Plasmodium falciparum PF3D7_0628000, 6-pyruvoyltetrahydropterin synthase

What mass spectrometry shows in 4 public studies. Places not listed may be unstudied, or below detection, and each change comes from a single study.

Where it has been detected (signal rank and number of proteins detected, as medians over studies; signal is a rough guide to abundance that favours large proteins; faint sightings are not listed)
* asexual blood stage (Plasmodium falciparum with Homo sapiens); rank 1900 of 5900 (1 study)
* cultured cells; rank 1900 of 3800 (2 studies, 1700 to 2000)
* stage V gametocytes; rank 1500 of 2300 (1 study)

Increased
* DPL deletion vs wild type, day 6 [Plasmodium falciparum IGP2 gametocytes in cultured human red blood cells]: 3.1× (n=4)